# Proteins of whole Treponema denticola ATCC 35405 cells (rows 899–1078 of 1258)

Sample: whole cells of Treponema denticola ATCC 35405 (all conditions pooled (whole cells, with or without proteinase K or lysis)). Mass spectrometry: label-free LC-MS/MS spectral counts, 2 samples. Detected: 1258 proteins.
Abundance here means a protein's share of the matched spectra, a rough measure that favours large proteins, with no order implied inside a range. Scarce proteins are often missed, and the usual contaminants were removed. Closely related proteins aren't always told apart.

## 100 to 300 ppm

| gene name | description |
| --- | --- |
| aroC | Chorismate synthase |
| cadA | P-type Zn(2+) transporter |
| cdd | Cytidine deaminase |
| cinI | Cinnamoyl ester hydrolase |
| coaD | Phosphopantetheine adenylyltransferase |
| cobU | Adenosylcobinamide kinase |
| dacA | Diadenylate cyclase |
| dnaA | Chromosomal replication initiator protein DnaA |
| fliI | Flagellum-specific ATP synthase |
| fliW | Flagellar assembly factor FliW |
| ftsY | Signal recognition particle-docking protein FtsY |
| gatC | Glutamyl-tRNA(Gln) amidotransferase subunit C |
| glgC | Glucose-1-phosphate adenylyltransferase |
| glxK | Glycerate kinase |
| hslV | ATP-dependent protease subunit HslV |
| infA | Translation initiation factor IF-1 |
| lolD | Lipoprotein-releasing system ATP-binding protein LolD |
| mfd | Transcription-repair-coupling factor |
| miaB | tRNA-2-methylthio-N(6)-dimethylallyladenosine synthase |
| mraZ | Transcriptional regulator MraZ |
| mreC | Cell shape-determining protein MreC |
| mutS | DNA mismatch repair protein MutS |
| nqrB | Ion-translocating oxidoreductase complex subunit D |
| nrdR | Transcriptional repressor NrdR |
| nusB | Transcription antitermination protein NusB |
| obg | GTPase Obg |
| purE | Phosphoribosylaminoimidazole carboxylase |
| rfbA | Glucose-1-phosphate thymidylyltransferase |
| rpe | Ribulose-phosphate 3-epimerase |
| rplW | Large ribosomal subunit protein uL23 |
| rpmD | Large ribosomal subunit protein uL30 |
| rpmF | Large ribosomal subunit protein bL32 |
| rpmI | Large ribosomal subunit protein bL35 |
| rpsR | Small ribosomal subunit protein bS18 |
| rpsZ | Small ribosomal subunit protein uS14 |
| ruvA | Holliday junction branch migration complex subunit RuvA |
| sbcD | Nuclease SbcCD subunit D |
| secG | Protein-export membrane protein SecG |
| selD | Selenide, water dikinase |
| smpB | SsrA-binding protein |
| TDE_0029 | ABC transporter, ATP-binding protein, HlyB family |
| TDE_0066 | DUF4468 domain-containing protein |
| TDE_0085 | DNA 3'-5' helicase |
| TDE_0110 | M23/M37 peptidase domain protein |
| TDE_0155 | Adenylate/guanylate cyclase catalytic domain protein |
| TDE_0157 | 2-dehydro-3-deoxy-phosphogluconate aldolase |
| TDE_0168 | Transcriptional regulator, GntR family |
| TDE_0177 | Membrane protein, putative |
| TDE_0195 | Acetyltransferase, GNAT family |
| TDE_0199 | Uncharacterized protein |
| TDE_0216 | Methyltransferase domain-containing protein |
| TDE_0232 | Appr-1-p processing enzyme domain protein |
| TDE_0253 | Gliding motility protein |
| TDE_0294 | TrkA domain protein |
| TDE_0304 | Uncharacterized protein |
| TDE_0314 | Uncharacterized protein |
| TDE_0315 | ABC transporter, ATP-binding/permease protein, HlyB family |
| TDE_0322 | Regulatory protein, P-II family |
| TDE_0332 | Transcriptional regulator, TetR family |
| TDE_0336 | Membrane protein, putative |
| TDE_0343 | Hydrolase, alpha/beta fold family |
| TDE_0355 | Uncharacterized protein |
| TDE_0375 | ABC transporter, ATP-binding protein |
| TDE_0445 | Arginine/agmatine antiporter |
| TDE_0446 | Fibronectin type III domain protein |
| TDE_0455 | Kinase, GHMP family |
| TDE_0457 | Uncharacterized protein |
| TDE_0471 | exo-alpha-sialidase |
| TDE_0472 | DUF1490 domain-containing protein |
| TDE_0480 | alpha-L-fucosidase |
| TDE_0493 | Methyltransferase type 11 domain-containing protein |
| TDE_0499 | Peptidase C45 hydrolase domain-containing protein |
| TDE_0501 | Uncharacterized protein |
| TDE_0503 | Uncharacterized protein |
| TDE_0515 | Uncharacterized protein |
| TDE_0523 | DUF4241 domain-containing protein |
| TDE_0551 | Uncharacterized protein |
| TDE_0555 | DUF4375 domain-containing protein |
| TDE_0570 | Uncharacterized protein |
| TDE_0631 | Sigma factor regulatory protein, putative |
| TDE_0659 | ClbS/DfsB family four-helix bundle protein |
| TDE_0685 | Oxidoreductase, short chain dehydrogenase/reductase family |
| TDE_0700 | Lipoprotein |
| TDE_0707 | Membrane protein, putative |
| TDE_0741 | Bacterial repeat domain-containing protein |
| TDE_0760 | Conserved domain protein |
| TDE_0793 | Uncharacterized protein |
| TDE_0799 | Glycerophosphoryl diester phosphodiesterase, putative |
| TDE_0823 | 3-hydroxyacyl-[acyl-carrier-protein] dehydratase |
| TDE_0874 | Transcriptional regulator, putative |
| TDE_0889 | Uncharacterized protein |
| TDE_0956 | TPM domain-containing protein |
| TDE_0982 | Dihydroorotate dehydrogenase/oxidoreductase, FAD-binding |
| TDE_0986 | Oligopeptide/dipeptide ABC transporter, ATP-binding protein |
| TDE_1021 | Lipoprotein, putative |
| TDE_1069 | Oligopeptide/dipeptide ABC transporter, permease protein |
| TDE_1079 | DNA-binding protein/PTS system, IIA component |
| TDE_1084 | Dihydrofolate synthase/folylpolyglutamate synthase |
| TDE_1111 | Transporter, putative |
| TDE_1174 | Guanylate cyclase domain-containing protein |
| TDE_1263 | Phospholipase C/D domain-containing protein |
| TDE_1269 | Uncharacterized protein |
| TDE_1272 | Oligopeptide/dipeptide ABC transporter, ATP-binding protein |
| TDE_1298 | Cyclic nucleotide binding domain protein |
| TDE_1314 | Penicillin-binding protein |
| TDE_1324 | FecR protein domain-containing protein |
| TDE_1328 | Uncharacterized protein |
| TDE_1352 | Penicillin-binding protein |
| TDE_1417 | ABC transporter, ATP-binding protein |
| TDE_1422 | Glycosyl transferase, group 2 family protein |
| TDE_1425 | Uncharacterized protein |
| TDE_1439 | Epimerase/dehydratase, putative |
| TDE_1453 | Alpha-galactosidase |
| TDE_1467 | HD domain protein |
| TDE_1533 | Uncharacterized protein |
| TDE_1537 | Polyprenyl synthetase family protein |
| TDE_1544 | Mannosyltransferase, putative |
| TDE_1555 | Uncharacterized protein |
| TDE_1608 | Methyltransferase domain-containing protein |
| TDE_1613 | Uncharacterized protein |
| TDE_1640 | shikimate dehydrogenase (NADP(+)) |
| TDE_1668 | Amino acid permease family protein |
| TDE_1702 | Lipoprotein |
| TDE_1705 | NAD glycohydrolase translocation F5/8 type C domain-containing protein |
| TDE_1707 | Polymer-forming cytoskeletal protein |
| TDE_1713 | GerMN domain-containing protein |
| TDE_1716 | Glyoxalase family protein |
| TDE_1725 | Conserved domain protein |
| TDE_1746 | LytR family transcriptional regulator |
| TDE_1786 | Uncharacterized protein |
| TDE_1796 | SIMPL domain-containing protein |
| TDE_1806 | Uncharacterized protein |
| TDE_1908 | YbbR-like protein |
| TDE_1964 | Na/Pi cotransporter family protein |
| TDE_1969 | Sigma-54 dependent transcriptional regulator/response regulator |
| TDE_2009 | Uncharacterized protein TP-0789 domain-containing protein |
| TDE_2015 | Lipoprotein, putative |
| TDE_2023 | TPR domain protein |
| TDE_2029 | Hydrolase, TatD family |
| TDE_2036 | ATPase, AAA family |
| TDE_2047 | CRISPR-associated protein Cas2 |
| TDE_2061 | DUF4198 domain-containing protein |
| TDE_2081 | GerMN domain-containing protein |
| TDE_2093 | Flavin reductase like domain-containing protein |
| TDE_2118 | Topoisomerase IV, A subunit, putative |
| TDE_2145 | Sulfatase-modifying factor enzyme-like domain-containing protein |
| TDE_2146 | Hydrolase, alpha/beta fold family |
| TDE_2153 | Cell division protein ZapB |
| TDE_2187 | ParB-like nuclease domain protein |
| TDE_2192 | Threonine synthase, putative |
| TDE_2196 | Rpn family recombination-promoting nuclease/putative transposase |
| TDE_2221 | Uncharacterized protein |
| TDE_2286 | MazG family protein |
| TDE_2294 | Hydrolase, haloacid dehalogenase-like family |
| TDE_2297 | TPR domain protein |
| TDE_2324 | DNA-binding response regulator |
| TDE_2376 | Uncharacterized protein |
| TDE_2378 | ABC transporter, ATP-binding protein, putative |
| TDE_2417 | Nitroimidazole resistance protein, putative |
| TDE_2457 | Lipoprotein |
| TDE_2469 | Hexokinase family protein |
| TDE_2483 | TPM domain-containing protein |
| TDE_2496 | Methyl-accepting chemotaxis protein |
| TDE_2499 | Methyltransferase domain-containing protein |
| TDE_2501 | Response regulator |
| TDE_2528 | TPM domain-containing protein |
| TDE_2565 | Uncharacterized protein |
| TDE_2575 | HutD-family protein |
| TDE_2594 | Uncharacterized protein |
| TDE_2605 | Phosphoglycerate mutase family protein |
| TDE_2614 | FAD:protein FMN transferase |
| TDE_2676 | Threonine synthase, putative |
| TDE_2697 | 3-oxo-5-alpha-steroid 4-dehydrogenase 1 |
| TDE_2725 | diguanylate cyclase |
| TDE_2741 | Uncharacterized protein |
| TDE_2748 | Acetyltransferase, GNAT family |
| thiI | Probable tRNA sulfurtransferase |
| tlyC | Hemolysin C |
| troA | Zinc ABC transporter, periplasmic zinc-binding protein |
| yjeQ | Small ribosomal subunit biogenesis GTPase RsgA |